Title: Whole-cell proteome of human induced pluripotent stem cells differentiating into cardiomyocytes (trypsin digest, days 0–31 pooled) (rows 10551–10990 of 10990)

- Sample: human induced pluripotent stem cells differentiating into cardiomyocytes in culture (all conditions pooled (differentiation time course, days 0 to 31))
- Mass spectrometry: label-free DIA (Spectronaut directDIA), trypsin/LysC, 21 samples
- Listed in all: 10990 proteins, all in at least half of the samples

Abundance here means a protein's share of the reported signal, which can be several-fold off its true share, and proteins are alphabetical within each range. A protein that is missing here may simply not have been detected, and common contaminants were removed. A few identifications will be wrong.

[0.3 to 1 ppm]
- ACAP3, Arf-GAP with coiled-coil, ANK repeat and PH domain-containing protein 3
- ACSL6, Long-chain-fatty-acid--CoA ligase 6
- ADIPOR1, Adiponectin receptor protein 1
- ADRA2B, Alpha-2B adrenergic receptor
- AFM, Afamin
- AGR3, Anterior gradient protein 3
- AJM1, Apical junction component 1 homolog
- AKAP5, A-kinase anchor protein 5
- AKR1C2, Aldo-keto reductase family 1 member C2
- AKR7A3, Aldo-keto reductase family 7 member A3
- ALPP, Alkaline phosphatase, placental type
- ANGPT1, Angiopoietin-1
- ANKRD33B, Ankyrin repeat domain-containing protein 33B
- ANKRD9, Ankyrin repeat domain-containing protein 9
- AOX1, Aldehyde oxidase
- APCDD1, Protein APCDD1
- APOBEC3G, DNA dC->dU-editing enzyme APOBEC-3G
- ARHGEF15, Rho guanine nucleotide exchange factor 15
- ARID5B, AT-rich interactive domain-containing protein 5B
- ARNT2, Aryl hydrocarbon receptor nuclear translocator 2
- ASB1, Ankyrin repeat and SOCS box protein 1
- ATF3, Activating transcription factor 3
- ATMIN, ATM interactor
- ATP5MC3, ATP synthase F(0) complex subunit C3, mitochondrial
- AXIN2, Axin-2
- B3GNT5, Lactosylceramide 1,3-N-acetyl-beta-D-glucosaminyltransferase
- B3GNT9, UDP-GlcNAc:betaGal beta-1,3-N-acetylglucosaminyltransferase 9
- BAIAP3, BAI1-associated protein 3
- BICC1, Protein bicaudal C homolog 1
- BICDL2, BICD family-like cargo adapter 2
- BMAL1, Basic helix-loop-helix ARNT-like protein 1
- BOC, Brother of CDO
- BRF2, Transcription factor IIIB 50 kDa subunit
- BRINP2, BMP/retinoic acid-inducible neural-specific protein 2
- BTG3, Protein BTG3
- C12orf60, Uncharacterized protein C12orf60
- C16orf74, Chromosome 16 open reading frame 74
- C16orf86, Uncharacterized protein C16orf86
- C1QTNF1, Complement C1q tumor necrosis factor-related protein 1
- C5orf34, Uncharacterized protein C5orf34
- CALCRL, Calcitonin gene-related peptide type 1 receptor
- CAMK4, Calcium/calmodulin-dependent protein kinase type IV
- CAPN13, Calpain-13
- CAPN6, Calpain-6
- CAVIN2, Caveolae-associated protein 2
- CAVIN4, Caveolae-associated protein 4
- CCDC149, Coiled-coil domain-containing protein 149
- CCDC18, Coiled-coil domain-containing protein 18
- CCDC191, Coiled-coil domain-containing protein 191
- CCDC3, Coiled-coil domain-containing protein 3
- CCDC66, Coiled-coil domain-containing protein 66
- CD1D, Antigen-presenting glycoprotein CD1d
- CDH24, Cadherin-24
- CDKN3, Cyclin-dependent kinase inhibitor 3
- CDO1, Cysteine dioxygenase type 1
- CDON, Cell adhesion molecule-related/down-regulated by oncogenes
- CHGA, Chromogranin-A
- CHST9, Carbohydrate sulfotransferase 9
- CHSY3, Chondroitin sulfate synthase 3
- CISD3, CDGSH iron-sulfur domain-containing protein 3, mitochondrial
- CLDN23, Claudin-23
- CNTN4, Contactin-4
- COL19A1, Collagen alpha-1(XIX) chain
- CORIN, Atrial natriuretic peptide-converting enzyme
- CPN1, Carboxypeptidase N catalytic chain
- CRTC2, CREB-regulated transcription coactivator 2
- CRYGD, Gamma-crystallin D
- CSAD, Cysteine sulfinic acid decarboxylase
- CTSO, Cathepsin O
- DAGLA, Diacylglycerol lipase-alpha
- DAZAP2, DAZ-associated protein 2
- DBP, D site-binding protein
- DCAF12, DDB1- and CUL4-associated factor 12
- DCUN1D2, DCN1-like protein 2
- DEPDC7, DEP domain-containing protein 7
- DGAT2, Diacylglycerol O-acyltransferase 2
- DGCR6, Protein DGCR6
- DGKH, Diacylglycerol kinase eta
- DNAJC28, DnaJ homolog subfamily C member 28
- DPYD, Dihydropyrimidine dehydrogenase [NADP(+)]
- DTX3L, E3 ubiquitin-protein ligase DTX3L
- DUSP5, Dual specificity protein phosphatase 5
- EBF1, Transcription factor COE1
- ECM1, Extracellular matrix protein 1
- EDARADD, Ectodysplasin-A receptor-associated adapter protein
- EHBP1L1, EH domain-binding protein 1-like protein 1
- ELK3, ETS domain-containing protein Elk-3
- ENPP2, Autotaxin
- ENST00000556323_14
- ESAM, Endothelial cell-selective adhesion molecule
- ESYT3, Extended synaptotagmin-3
- EVX1, Homeobox even-skipped homolog protein 1
- EXPH5, Exophilin-5
- FA2H, Fatty acid 2-hydroxylase
- FAM131B, Protein FAM131B
- FAM167A, Family with sequence similarity 167 member A
- FAM199X, Protein FAM199X
- FAM241A, Uncharacterized protein FAM241A
- FBF1, Fas-binding factor 1
- FBLL1, RNA 2'-O-methyltransferase FBLL1
- FBLN5, Fibulin-5
- FBXO6, F-box only protein 6
- FGF10, Fibroblast growth factor 10
- FIBCD1, Fibrinogen C domain-containing protein 1
- FLI1, Friend leukemia integration 1 transcription factor
- FLT4, Vascular endothelial growth factor receptor 3
- FOS, Protein c-Fos
- FOSL1, Fos-related antigen 1
- FOXI3, Forkhead box protein I3
- GAL3ST1, Galactosylceramide sulfotransferase
- GALNT5, Polypeptide N-acetylgalactosaminyltransferase 5
- GANC, Neutral alpha-glucosidase C
- GAREM1, GRB2-associated and regulator of MAPK protein 1
- GAS2, Growth arrest-specific protein 2
- GAS2L3, GAS2-like protein 3
- GDF1, Embryonic growth/differentiation factor 1
- GFRA3, GDNF family receptor alpha-3
- GIN1, Gypsy retrotransposon integrase-like protein 1
- GJA3, Gap junction alpha-3 protein
- GLT1D1, Glycosyltransferase 1 domain-containing protein 1
- GMCL1, Germ cell-less protein-like 1
- GNAL, Guanine nucleotide-binding protein G(olf) subunit alpha
- GPR155, Lysosomal cholesterol signaling protein
- GPR157, G-protein coupled receptor 157
- GPRASP1, G-protein coupled receptor-associated sorting protein 1
- GPRIN2, G protein-regulated inducer of neurite outgrowth 2
- GRHL1, Grainyhead-like protein 1 homolog
- GRIA4, Glutamate receptor 4
- GUCD1, Protein GUCD1
- HAAO, 3-hydroxyanthranilate 3,4-dioxygenase
- HBEGF, Proheparin-binding EGF-like growth factor
- HCN1, Potassium/sodium hyperpolarization-activated cyclic nucleotide-gated channel 1
- HDAC10, Polyamine deacetylase HDAC10
- HES3, Hes family bHLH transcription factor 3
- HEY1, Hairy/enhancer-of-split related with YRPW motif protein 1
- HHEX, Hematopoietically-expressed homeobox protein HHEX
- HHIPL2, HHIP-like protein 2
- HLA-DOA, HLA class II histocompatibility antigen, DO alpha chain
- HSP90AA2P, Heat shock protein HSP 90-alpha A2
- IAH1, Isoamyl acetate-hydrolyzing esterase 1 homolog
- IGSF21, Immunoglobulin superfamily member 21
- IGSF9B, Protein turtle homolog B
- IKZF3, Zinc finger protein Aiolos
- IL11RA, Interleukin-11 receptor subunit alpha
- INKA2, PAK4-inhibitor INKA2
- INSIG2, Insulin-induced gene 2 protein
- IPPK, Inositol-pentakisphosphate 2-kinase
- IRAG1, Inositol 1,4,5-triphosphate receptor associated 1
- ITGB6, Integrin beta-6
- ITPRIPL2, Inositol 1,4,5-trisphosphate receptor-interacting protein-like 2
- JDP2, Jun dimerization protein 2
- KANK4, KN motif and ankyrin repeat domain-containing protein 4
- KCNH7, Voltage-gated inwardly rectifying potassium channel KCNH7
- KCNJ11, ATP-sensitive inward rectifier potassium channel 11
- KCNQ1, Potassium voltage-gated channel subfamily KQT member 1
- KCTD7, BTB/POZ domain-containing protein KCTD7
- KCTD8, BTB/POZ domain-containing protein KCTD8
- KLF10, Krueppel-like factor 10
- KLF5, Krueppel-like factor 5
- KLF8, Krueppel-like factor 8
- KLHL23, Kelch-like protein 23
- KLHL8, Kelch-like protein 8
- KRBA2, KRAB-A domain-containing protein 2
- KREMEN2, Kremen protein 2
- LAS2, Lung adenoma susceptibility protein 2
- LGI1, Leucine-rich glioma-inactivated protein 1
- LHX4, LIM/homeobox protein Lhx4
- LHX5, LIM/homeobox protein Lhx5
- LIMS2, LIM and senescent cell antigen-like-containing domain protein 2
- LINS1, Protein Lines homolog 1
- LRFN1, Leucine-rich repeat and fibronectin type III domain-containing protein 1
- LRP11, Low-density lipoprotein receptor-related protein 11
- LRRC17, Leucine-rich repeat-containing protein 17
- LURAP1, Leucine rich adaptor protein 1
- LY75, Lymphocyte antigen 75
- LYPD1, Ly6/PLAUR domain-containing protein 1
- MAGEB3, Melanoma-associated antigen B3
- MANSC1, MANSC domain-containing protein 1
- MAST1, Microtubule-associated serine/threonine-protein kinase 1
- MBLAC1, Metallo-beta-lactamase domain-containing protein 1
- MDFIC, MyoD family inhibitor domain-containing protein
- MDGA2, MAM domain-containing glycosylphosphatidylinositol anchor protein 2
- MDM2, E3 ubiquitin-protein ligase Mdm2
- METTL6, tRNA N(3)-cytidine methyltransferase METTL6
- MEX3B, RNA-binding protein MEX3B
- MFSD4B, Sodium-dependent glucose transporter 1
- MFSD6, Major facilitator superfamily domain-containing protein 6
- MID2, Probable E3 ubiquitin-protein ligase MID2
- MISP3, Uncharacterized protein MISP3
- MMACHC, Cyanocobalamin reductase / alkylcobalamin dealkylase
- MMP16, Matrix metalloproteinase-16
- MNX1, Motor neuron and pancreas homeobox protein 1
- MOAP1, Modulator of apoptosis 1
- MOCOS, Molybdenum cofactor sulfurase
- MORN1, MORN repeat-containing protein 1
- MRFAP1L2, MORF4 family associated protein 1 like 2
- MSTRG.25942.2_4
- MT1F, Metallothionein-1F
- MTSS1, Protein MTSS 1
- MTURN, Maturin
- MXRA5, Matrix-remodeling-associated protein 5
- MYC, Myc proto-oncogene protein
- MYL1, Myosin light chain 1/3, skeletal muscle isoform
- MYO3A, Myosin-IIIa
- MYRF, Myelin regulatory factor
- MZF1, Myeloid zinc finger 1
- N4BP2L1, NEDD4-binding protein 2-like 1
- NECAB2, N-terminal EF-hand calcium-binding protein 2
- NEK8, Serine/threonine-protein kinase Nek8
- NKD2, Protein naked cuticle homolog 2
- NOD1, Nucleotide-binding oligomerization domain-containing protein 1
- NOG, Noggin
- NOS3, Nitric oxide synthase 3
- NR5A2, Nuclear receptor subfamily 5 group A member 2
- NRGN, Neurogranin
- NRXN3, Neurexin-3-beta
- NSG1, Neuronal vesicle trafficking-associated protein 1
- NT5M, 5'(3')-deoxyribonucleotidase, mitochondrial
- NTM, Neurotrimin
- NUAK2, NUAK family SNF1-like kinase 2
- OIT3, Oncoprotein-induced transcript 3 protein
- OLIG3, Oligodendrocyte transcription factor 3
- OPCML, Opioid-binding protein/cell adhesion molecule
- OVOL1, Putative transcription factor Ovo-like 1
- PANX2, Pannexin-2
- PCDH8, Protocadherin-8
- PCDHA10, Protocadherin alpha-10
- PCED1B, PC-esterase domain-containing protein 1B
- PCGF5, Polycomb group RING finger protein 5
- PDGFC, Platelet-derived growth factor C
- PEX11A, Peroxisomal membrane protein 11A
- PHOX2A, Paired mesoderm homeobox protein 2A
- PHTF1, Protein PHTF1
- PIGW, Glucosaminyl-phosphatidylinositol-acyltransferase PIGW
- PIK3AP1, Phosphoinositide 3-kinase adapter protein 1
- PIK3R3, Phosphatidylinositol 3-kinase regulatory subunit gamma
- PIM2, Serine/threonine-protein kinase pim-2
- PINK1, Serine/threonine-protein kinase PINK1, mitochondrial
- PLA2G2A, Phospholipase A2, membrane associated
- PLA2G3, Group 3 secretory phospholipase A2
- PLA2G4A, Cytosolic phospholipase A2
- PLAG1, Zinc finger protein PLAG1
- PLEKHB1, Pleckstrin homology domain-containing family B member 1
- PLEKHG1, Pleckstrin homology domain-containing family G member 1
- PLIN5, Perilipin-5
- PLK4, Serine/threonine-protein kinase PLK4
- PMEPA1, Protein TMEPAI
- PODN, Podocan
- POU4F1, POU domain, class 4, transcription factor 1
- PPP1R3C, Protein phosphatase 1 regulatory subunit 3C
- PPP1R3E, Protein phosphatase 1 regulatory subunit 3E
- PPP1R3G, Protein phosphatase 1 regulatory subunit 3G
- PPP2R2B, Serine/threonine-protein phosphatase 2A 55 kDa regulatory subunit B beta isoform
- PRDM4, PR domain zinc finger protein 4
- PRELID2, PRELI domain-containing protein 2
- PRICKLE3, Prickle planar cell polarity protein 3
- PRKN, E3 ubiquitin-protein ligase parkin
- PRRT4, Proline-rich transmembrane protein 4
- PRUNE2, Protein prune homolog 2
- PSMB8, Proteasome 20S subunit beta 8
- PVALB, Parvalbumin alpha
- RAB9B, Ras-related protein Rab-9B
- RASGRF2, Ras-specific guanine nucleotide-releasing factor 2
- RASGRP2, RAS guanyl-releasing protein 2
- RASIP1, Ras-interacting protein 1
- RBM11, Splicing regulator RBM11
- RELB, Transcription factor RelB
- RETREG1, Reticulophagy regulator 1
- REX1BD, Required for excision 1-B domain-containing protein
- RGMA, Repulsive guidance molecule A
- RGMB, Repulsive guidance molecule B
- RGS17, Regulator of G-protein signaling 17
- RGS2, Regulator of G-protein signaling 2
- RHOU, Rho-related GTP-binding protein RhoU
- RIN2, Ras and Rab interactor 2
- RIN3, Ras and Rab interactor 3
- RMND5B, E3 ubiquitin-protein transferase RMND5B
- RNF111, E3 ubiquitin-protein ligase Arkadia
- RNF19B, E3 ubiquitin-protein ligase RNF19B
- RNF24, RING finger protein 24
- RPUSD1, RNA pseudouridylate synthase domain-containing protein 1
- RRAGD, Ras-related GTP-binding protein D
- RWDD2B, RWD domain-containing protein 2B
- S100A1, Protein S100-A1
- S100A14, Protein S100-A14
- SARG, Specifically androgen-regulated gene protein
- SAT1, Diamine acetyltransferase 1
- SBSPON, Somatomedin-B and thrombospondin type-1 domain-containing protein
- SCAND3, SCAN domain-containing protein 3
- SCG3, Secretogranin-3
- SEMA3B, Semaphorin-3B
- SERPINE1, Plasminogen activator inhibitor 1
- SETD4, SET domain-containing protein 4
- SH3BP5, SH3 domain-binding protein 5
- SHISA6, Protein shisa-6
- SIRT4, NAD-dependent protein lipoamidase sirtuin-4, mitochondrial
- SLC25A38, Mitochondrial glycine transporter
- SLC39A4, Zinc transporter ZIP4
- SLC66A2, Solute carrier family 66 member 2
- SLCO3A1, Solute carrier organic anion transporter family member 3A1
- SLFN12, Ribonuclease SLFN12
- SMIM24, Small integral membrane protein 24
- SMOC2, SPARC-related modular calcium-binding protein 2
- SOCS7, Suppressor of cytokine signaling 7
- SOST, Sclerostin
- SP6, Transcription factor Sp6
- SPAG4, Sperm-associated antigen 4 protein
- SPATC1L, Speriolin-like protein
- SPP1, Osteopontin
- SPRED1, Sprouty-related, EVH1 domain-containing protein 1
- SPRED2, Sprouty-related, EVH1 domain-containing protein 2
- SPSB2, SPRY domain-containing SOCS box protein 2
- SRGAP3, SLIT-ROBO Rho GTPase-activating protein 3
- SRY, Sex-determining region Y protein
- ST6GALNAC6, Alpha-N-acetylgalactosaminide alpha-2,6-sialyltransferase 6
- STAMBPL1, AMSH-like protease
- STK32C, Serine/threonine-protein kinase 32C
- STMN2, Stathmin-2
- STMN3, Stathmin-3
- STRADB, STE20-related kinase adapter protein beta
- STYXL1, Serine/threonine/tyrosine-interacting-like protein 1
- SULT1A3/SULT1A4, Sulfotransferase 1A3
- SULT1C2, Sulfotransferase 1C2
- SULT1C4, Sulfotransferase 1C4
- SYDE2, Synapse defective Rho GTPase homolog 2
- SYK, Tyrosine-protein kinase SYK
- SYN1, Synapsin-1
- SYT10, Synaptotagmin-10
- SYTL4, Synaptotagmin-like protein 4
- SYTL5, Synaptotagmin-like protein 5
- TACR1, Substance-P receptor
- TACSTD2, Tumor-associated calcium signal transducer 2
- TBC1D19, TBC1 domain family member 19
- TCFL5, Transcription factor-like 5 protein
- TENT5B, Terminal nucleotidyltransferase 5B
- TEX9, Testis-expressed protein 9
- TGFB3, Transforming growth factor beta-3 proprotein
- THNSL2, Threonine synthase-like 2
- THRA, Thyroid hormone receptor alpha
- TIGD7, Tigger transposable element-derived protein 7
- TMEM132D, Transmembrane protein 132D
- TMEM238, Transmembrane protein 238
- TMEM64, Transmembrane protein 64
- TNFAIP1, BTB/POZ domain-containing adapter for CUL3-mediated RhoA degradation protein 2
- TNFAIP2, Tumor necrosis factor alpha-induced protein 2
- TNFRSF11B, Tumor necrosis factor receptor superfamily member 11B
- TRAF1, TNF receptor-associated factor 1
- TREX1, Three-prime repair exonuclease 1
- TRPC1, Short transient receptor potential channel 1
- TRPC4, Short transient receptor potential channel 4
- TRPC6, Short transient receptor potential channel 6
- TRPS1, Zinc finger transcription factor Trps1
- TSHZ1, Teashirt homolog 1
- TSHZ2, Teashirt homolog 2
- TSPEAR, Thrombospondin-type laminin G domain and EAR repeat-containing protein
- TTC12, Tetratricopeptide repeat protein 12
- TTC39A, Tetratricopeptide repeat protein 39A
- UGT2A3, UDP-glucuronosyltransferase 2A3
- USP45, Ubiquitin carboxyl-terminal hydrolase 45
- VENTX, Homeobox protein VENTX
- VEPH1, Ventricular zone-expressed PH domain-containing protein homolog 1
- VGF, Neurosecretory protein VGF
- WWC1, Protein KIBRA
- XKR7, XK-related protein 7
- YPEL2, Protein yippee-like
- ZDHHC16, Palmitoyltransferase ZDHHC16
- ZDHHC9, Palmitoyltransferase ZDHHC9
- ZMYND19, Zinc finger MYND domain-containing protein 19
- ZNF142, Zinc finger protein 142
- ZNF154, Zinc finger protein 154
- ZNF165, Zinc finger protein 165
- ZNF18, Zinc finger protein 18
- ZNF20, Zinc finger protein 20
- ZNF213, Zinc finger protein 213
- ZNF229, Zinc finger protein 229
- ZNF251, Zinc finger protein 251
- ZNF254, Zinc finger protein 254
- ZNF333, Zinc finger protein 333
- ZNF350, Zinc finger protein 350
- ZNF391, Zinc finger protein 391
- ZNF431, Zinc finger protein 431
- ZNF484, Zinc finger protein 484
- ZNF493, Zinc finger protein 493
- ZNF497, Zinc finger protein 497
- ZNF550, Zinc finger protein 550
- ZNF573, Zinc finger protein 573
- ZNF584, Zinc finger protein 584
- ZNF600, Zinc finger protein 600
- ZNF607, Zinc finger protein 607
- ZNF610, Zinc finger protein 610
- ZNF620, Zinc finger protein 620
- ZNF628, Zinc finger protein 628
- ZNF66, Zinc finger protein 66
- ZNF680, Zinc finger protein 680
- ZNF700, Zinc finger protein 700
- ZNF711, Zinc finger protein 711
- ZNF749, Zinc finger protein 749
- ZNF778, Zinc finger protein 778
- ZNF814, Zinc finger protein 814
- ZNF816, Zinc finger protein 816
- ZNF821, Zinc finger protein 821
- ZNF841, Zinc finger protein 841
- ZNF853, Zinc finger protein 853
- ZNF879, Zinc finger protein 879
- ZSCAN9, Zinc finger and SCAN domain-containing protein 9
- ZSWIM4, Zinc finger SWIM-type containing 4
- ZXDA/ZXDB, Zinc finger X-linked protein ZXDA

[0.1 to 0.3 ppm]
- ADRA2A, Alpha-2A adrenergic receptor
- ANKRD6, Ankyrin repeat domain-containing protein 6
- AR, Androgen receptor
- ARID5A, AT-rich interactive domain-containing protein 5A
- CBFA2T3, Protein CBFA2T3
- CEMIP, Cell migration-inducing and hyaluronan-binding protein
- CLIP4, CAP-Gly domain containing linker protein family member 4
- CYP4F22, Ultra-long-chain fatty acid omega-hydroxylase
- DACT2, Dapper homolog 2
- DUSP4, Dual specificity protein phosphatase 4
- EFCAB11, EF-hand calcium-binding domain-containing protein 11
- ENST00000560629_17
- ENST00000574882_17
- HLA-DPB1, HLA class II histocompatibility antigen, DP beta 1 chain
- IFIT1, Antiviral innate immune response effector IFIT1
- LRMDA, Leucine-rich melanocyte differentiation-associated protein
- LRRC58, Leucine-rich repeat-containing protein 58
- MAP3K6, Mitogen-activated protein kinase kinase kinase 6
- PDIK1L, Serine/threonine-protein kinase PDIK1L
- PLEKHG6, Pleckstrin homology domain-containing family G member 6
- PRPH, Peripherin
- SEMA4A, Semaphorin-4A
- SLC24A2, Sodium/potassium/calcium exchanger 2
- SLC44A5, Choline transporter-like protein 5
- SLITRK3, SLIT and NTRK-like protein 3
- SNAP91, Clathrin coat assembly protein AP180
- SNRK, SNF-related serine/threonine-protein kinase
- STUM, Protein stum homolog
- STXBP5, Syntaxin-binding protein 5
- USPL1, SUMO-specific isopeptidase USPL1
- ZBTB49, Zinc finger and BTB domain-containing protein 49
- ZNF19, Zinc finger protein 19
- ZNF703, Zinc finger protein 703